**Protein C-mannosyl-transferase DPY19L3 (DPY19L3), Homo sapiens**

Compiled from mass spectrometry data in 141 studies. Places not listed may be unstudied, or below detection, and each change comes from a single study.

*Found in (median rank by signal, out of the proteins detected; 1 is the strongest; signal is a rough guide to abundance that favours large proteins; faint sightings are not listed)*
- bronchial epithelial cells	no. 710 of 3700 (1 study)
- pelvis bone marrow	no. 1400 of 5500 (1 study)
- vertebra bone marrow	no. 1700 of 5400 (1 study)
- Purkinje cells	no. 1400 of 3400 (1 study)
- temporal artery	no. 1600 of 4200 (1 study)
- medulloblastoma tumor	no. 2300 of 8300 (1 study)
- induced hepatocytes	no. 2000 of 5900 (1 study)
- articular chondrocytes	no. 2300 of 7200 (1 study)
- iPSC-derived cardioids	no. 2100 of 4600 (1 study)
- LGG275 astrocytoma cells	no. 2400 of 5300 (1 study)
- cerebral organoids	no. 2800 of 6800 (3 studies, 2200 to 3500)
- glioblastoma	no. 3200 of 8300 (2 studies, 2400 to 3900)
- brain	no. 2800 of 6300 (1 study)
- adrenal gland	no. 3000 of 6900 (2 studies, 1300 to 4600)
- thoracic aorta	no. 2900 of 6800 (1 study)
- skull bone marrow	no. 2400 of 4300 (1 study)
- medulloblastoma	no. 3200 of 7700 (2 studies, 2300 to 4100)
- hepatic stellate cells	no. 3200 of 6400 (1 study)
- iPSC-derived astrocytes	no. 3300 of 6800 (2 studies, 3200 to 3400)
- BE(2)-C cells	no. 3500 of 7400 (1 study)
- iPSC-derived astrocytes (Homo sapiens with JC polyomavirus)	no. 3500 of 7600 (1 study)
- Flp-In T-REx 293 cells	no. 3800 of 8300 (1 study)
- skin tumor	no. 3400 of 6500 (1 study)
- HEK293 cells	no. 3600 of 7300 (11 studies, middle half 3100 to 5100)
- T-REx-293 cells	no. 4000 of 8900 (1 study)
- kidney organoids	no. 2800 of 4200 (1 study)
- iPSC-derived neural cells	no. 3900 of 8300 (1 study)
- K562 cells	no. 3600 of 6900 (2 studies, 3000 to 4200)
- occipital artery	no. 2800 of 4200 (1 study)
- dermal fibroblasts	no. 3700 of 7200 (2 studies, 3500 to 4000)
- double-positive cells	no. 3300 of 5800 (1 study)
- neural progenitor cells	no. 3800 of 7300 (3 studies, 2000 to 5100)
- exocrine pancreas	no. 3600 of 6700 (1 study)
- neurons	no. 3400 of 5800 (1 study)
- proximal tubular epithelial cells	no. 3600 of 6400 (1 study)
- blood neutrophils	no. 3200 of 5000 (1 study)
- iPSC-derived cortical neurons	no. 3400 of 5500 (2 studies, 2900 to 3800)
- iPSC-derived neuronal cells	no. 4000 of 7600 (1 study)
- CD4+ T cells	no. 4000 of 7700 (1 study)
- endothelial colony forming cells	no. 4200 of 8300 (1 study)
- HEK293T cells	no. 3700 of 6400 (3 studies, 3600 to 4700)
- mesenchymal stem cells	no. 3800 of 6800 (1 study)
- iPSC-derived cardiomyocytes	no. 4900 of 11000 (1 study)
- CA1 region of hippocampus	no. 3400 of 5300 (1 study)
- soleus muscle	no. 3700 of 5800 (1 study)
- HEK293 Flp-In cells	no. 4400 of 8400 (1 study)
- induced neurons	no. 4500 of 8700 (2 studies, 4300 to 4800)
- pancreatic tumor	no. 4300 of 7600 (1 study)
- embryonic stem cells	no. 4600 of 9000 (3 studies, 4500 to 6100)
- differentiated neural progenitor cells	no. 3800 of 5900 (1 study)
- choroid plexus organoids	no. 3900 of 6300 (1 study)
- OVCAR-3 cells	no. 4600 of 8700 (2 studies, 2900 to 6300)
- granulosa cells	no. 3800 of 5700 (1 study)
- Merkel cell carcinoma xenograft tumor (Homo sapiens with Mus musculus)	no. 5200 of 11000 (1 study)
- MV4-11 cells	no. 4300 of 7400 (3 studies, 3200 to 6300)
- induced pluripotent stem cells	no. 4500 of 8000 (8 studies, middle half 4000 to 5100)
- pancreatic islets	no. 4300 of 6900 (1 study)
- HUVEC	no. 4800 of 8500 (1 study)
- SH-SY5Y cells	no. 5100 of 9400 (4 studies, 4000 to 5700)
- RCC4 cells	no. 4200 of 6300 (1 study)
- Huh7 cells (Homo sapiens with MERS coronavirus)	no. 4400 of 6900 (1 study)
- midbrain organoids	no. 4200 of 6300 (1 study)
- THP-1 cells	no. 4300 of 6400 (1 study)
- cultured adipocytes	no. 4200 of 6000 (1 study)
- liver endothelial cells	no. 5000 of 8400 (1 study)
- VCaP cells	no. 4600 of 7100 (1 study)
- lentoid bodies	no. 5100 of 8700 (1 study)
- MCF-7 cells	no. 4700 of 7400 (1 study)
- blood outgrowth endothelial cells	no. 5000 of 8300 (1 study)
- iPSC-derived neurons	no. 5000 of 8100 (3 studies, 4800 to 5300)
- Huh7 cells (Homo sapiens with SARS coronavirus)	no. 4500 of 6500 (1 study)
- OV231 cells	no. 4800 of 7200 (1 study)
- valve interstitial cells	no. 4900 of 7600 (1 study)
- D283 Med cells	no. 5600 of 9600 (1 study)
- liver sinusoidal endothelial cells	no. 4800 of 6800 (1 study)
- NB1 cells	no. 5300 of 8300 (2 studies, 4200 to 6400)
- lung	no. 5500 of 8800 (1 study)
- MEL202 R625G-DEG cells	no. 5300 of 7900 (1 study)
- aortic endothelial cells	no. 5600 of 8600 (1 study)
- MEG-01 cells	no. 5200 of 7400 (1 study)
- cardiac endothelial cells	no. 5500 of 8400 (1 study)
- iPSC-derived macrophages	no. 5800 of 9100 (1 study)
- embryoid bodies	no. 5900 of 9500 (1 study)
- A549 cells (Homo sapiens with Influenza A virus)	no. 5700 of 8600 (1 study)
- HepG2 cells	no. 5600 of 8200 (1 study)
- brain endothelial cells	no. 5800 of 8500 (1 study)
- kidney endothelial cells	no. 5800 of 8500 (1 study)
- prefrontal cortex	no. 5800 of 8500 (1 study)
- Huh7 cells	no. 6300 of 9800 (3 studies, 4600 to 6900)
- SK-MEL-28 cells	no. 6700 of 11000 (1 study)
- kidney tubular epithelial cells	no. 6400 of 9200 (1 study)
- MDA-MB-468 cells	no. 7400 of 11000 (1 study)

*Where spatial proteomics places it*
- endoplasmic reticulum	U2OS cells, HEK293 cells, A549 cells
- endoplasmic reticulum, including peroxisome	HCC827 cells, NCI-H322 cells

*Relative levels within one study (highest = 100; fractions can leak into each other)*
- MDA-MB-157 cells 100, HCC1419 cells 99, MCF7 cells 94, CAL-51 cells 84, down to HCC38 cells 40
- ALL-PO cells 100, 697 cells 93, Kasumi-10 cells 91, ALL-SIL cells 87, down to NALM-16 cells 25
- MOLM-16 cells 100, NOMO-1 cells 39, K562 cells 36
- fractions of HEK293T cells: REEP5-positive ER membrane vesicles 100, microsomes 15, whole 6
- fractions of HEK293T cells: SEC61b-positive ER membrane vesicles 100, microsomes 16, whole 7
- fractions of MDA-MB-231 cells: motile vesicles 100, large extracellular vesicles 66, blebbisomes 58, small extracellular vesicles 4

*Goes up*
- 6 Gy irradiation (48 h) vs untreated, in PBRM1 knockout cells — human 1BR3-hTERT immortalized fibroblasts — 1.4-fold (n=2)
- osteogenic induction for 14 days vs growth medium (day 0), mock control cells — human ASC/TERT1 adipose-derived mesenchymal stem cells carrying an empty vector — 7.3-fold (n=3)
- day 25 vs day 0 of differentiation — human cerebral organoids derived from stem cells — 1.7-fold (n=4)
- cortical organoids (BrainPhys medium) vs undifferentiated iPSCs — 10-week cortical organoids differentiated from human induced pluripotent stem cells vs human induced pluripotent stem cells (UCLiOO017-A-1 line) — 2.3-fold (n=3)
- embryoid bodies vs iPSCs — embryoid bodies differentiated from human hi12 iPSCs vs human hi12 induced pluripotent stem cells — 1.7-fold (n=3)
- embryoid body differentiation vs undifferentiated stem cells — embryoid bodies differentiated from human H9 embryonic stem cells vs human H9 embryonic stem cells — 1.5-fold (n=3)
- YRDC knockdown vs control knockdown, both in high threonine medium — human GSC456 glioblastoma stem cells — 1.4-fold (n=4)
- gefitinib-resistant HCC827/GR vs parental HCC827 — human HCC827 lung adenocarcinoma cells — 1.6-fold (n=3)
- CD44 siRNA knockdown vs control — human Hs578T breast cancer cells — 1.4-fold (n=3)
- replicative senescent vs proliferative — NP-40-insoluble fraction of human IMR90 lung fibroblasts — 1.5-fold (n=4)
- serum starvation (0.01% FBS, 1 day) vs complete medium — proliferative early-passage human IMR90 lung fibroblasts — 2.1-fold (n=3)
- ATG12 knockout vs wild type — day-12 induced neurons derived from human H9 embryonic stem cells — 1.5-fold (n=3)
- Torin vs untreated, in quintuple ER-phagy receptor knockout — day-12 induced neurons derived from human H9 embryonic stem cells — 1.3-fold (n=3)
- day 7 of neuronal differentiation vs undifferentiated iPSCs — human KOLF2.1J iPSCs differentiated into neurons in culture — 1.6-fold (n=5)
- day 11 of differentiation vs day 0 iPSCs — human Ff-I01 iPSCs differentiated into hepatocyte-like cells in 2D culture — 1.6-fold (n=3)
- day 13 of differentiation vs day 0 iPSCs — human Ff-I01 iPSCs differentiated into hepatocyte-like cells in 2D culture — 2-fold (n=3)
- day 17 of differentiation vs day 0 iPSCs — human Ff-I01 iPSCs differentiated into hepatocyte-like cells in 2D culture — 2.5-fold (n=2)
- day 21 of differentiation vs day 0 iPSCs — human Ff-I01 iPSCs differentiated into hepatocyte-like cells in 2D culture — 2.1-fold (n=3)
- CL1-5 cell line vs CL1-0 cell line — membrane proteins from human lung adenocarcinoma cell lines — 1.6-fold (n=3)
- STARD7 shRNA knockdown vs control shRNA — human MCF7 breast cancer cells — 1.6-fold (n=3)
- long-term estrogen-deprived (LTED) vs parental, both serum-starved and unstimulated — human MCF7 breast cancer cells — 4.3-fold (n=3)
- formalin-fixed paraffin-embedded vs fresh frozen preservation — WHO grade I meningioma tumour tissue from patients — 1.6-fold (n=8)
- DOT1L inhibitor plus EZH2 inhibitor vs DMSO — human OCI-Ly8 diffuse large B cell lymphoma cells — 1.6-fold (n=4)
- 5 uM brequinar (24 h) vs DMSO — human PaTu-8988T pancreatic cancer cells — 1.4-fold (n=3)
- day 3 vs day 0 of neuronal induction, 2D culture — human ReNcell neural stem cells differentiated into neurons — 1.8-fold (n=2)
- day 8 vs day 0 of neuronal induction, 2D culture — human ReNcell neural stem cells differentiated into neurons — 2.4-fold (n=2)
- day 18 vs day 0 of neuronal induction, 2D culture — human ReNcell neural stem cells differentiated into neurons — 2.9-fold (n=2)
- day 3 vs day 0 of neuronal induction, 3D culture — human ReNcell neural stem cells differentiated into neurons — 1.5-fold (n=2); this study has 2 more such comparisons
- MPP8 knockout vs non-targeting control — human SK-N-BE2 neuroblastoma cells expressing Cas9 — quantified only in MPP8 knockout (n=3)
- DOT1L inhibitor plus EZH2 inhibitor vs DMSO — human SU-DHL-6 diffuse large B cell lymphoma cells — 1.6-fold (n=4)

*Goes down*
- triple-negative breast tumor vs matched adjacent non-tumor tissue — surgically resected breast tissue from patients with triple-negative breast cancer — 1.8-fold (n=9)
- SDHA knockout vs control — human HEK293 cells — 1.5-fold (n=3)
- hypoxia (1% O2, 1 week) vs normoxia (21% O2) — human HEK293 wild-type cells — 1.6-fold (n=3)
- NDUFA8 knockout vs wild type — human HEK293T cells — 2.7-fold (n=3)
- day 17 of differentiation vs day 0 — human induced pluripotent stem cells differentiated into keratinocytes in culture — 1.7-fold (n=5)
- 5 uM brequinar (7 days) vs DMSO — human PaTu-8902 pancreatic cancer cells — 1.5-fold (n=3)
- JNJ-64619178 plus indisulam (96 h) vs DMSO — human PSN1 pancreatic cancer cells — 1.5-fold (n=8)
- 10 µM TBBPA vs DMSO (8 days) — in vitro differentiated human SGBS adipocytes — 1.7-fold (n=4)
- 10 µM TCBPA vs DMSO (8 days) — in vitro differentiated human SGBS adipocytes — 1.8-fold (n=4)
- differentiated vs undifferentiated, wild type — human SH-SY5Y neuroblastoma cells — 1.9-fold (n=3)
- reconditioning with whole blood vs decellularized — tissue-engineered human veins — 1.5-fold (n=15)

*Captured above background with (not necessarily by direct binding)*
- with hydroxylamine vs without hydroxylamine — acyl-biotin exchange pull-downs from human HEK293T cells — 4.4-fold (n=2)
- PRICKLE3 miniTurboID vs miniTurboID alone — streptavidin pull-downs of biotinylated proteins from human HEK293 T-REx cells expressing miniTurboID-V5 — 4.7-fold (n=5)

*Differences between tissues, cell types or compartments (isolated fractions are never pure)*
- density fraction 4 (endo-lysosomal-enriched EVs) vs fraction 1 (plasma membrane-enriched EVs) — extracellular vesicles isolated by density gradient from postmortem brain tissue of individuals with Alzheimer's disease — 4-fold higher (n=8)
- density fraction 7 (mitochondria-enriched EVs) vs fraction 4 (endo-lysosomal-enriched EVs) — extracellular vesicles isolated by density gradient from postmortem brain tissue of individuals with Alzheimer's disease — 1.9-fold higher (n=8)
- membrane/organelle fraction vs cytosol, resting cells — Homo sapiens CD4+ T cells — 2.9-fold higher (n=3)
- isolated cerebral vessels vs bulk cortical tissue — cortical brain tissue of healthy adult humans — 4.9-fold higher (n=4)
- FOXJ1-positive vs FOXJ1-negative epithelium — laser-microdissected epithelial cells from human fallopian tube lesions and high-grade serous carcinoma — 1.5-fold lower (n=25)
- hepatic stellate cells vs hepatocytes — Homo sapiens — 5.6-fold higher (n=3)
- MoVes vs small EVs — extracellular vesicles from human MDA-MB-231 breast cancer cells — 24-fold higher (n=3)
- nucleus vs cytosol — human neural stem cells — 1.7-fold higher (n=4)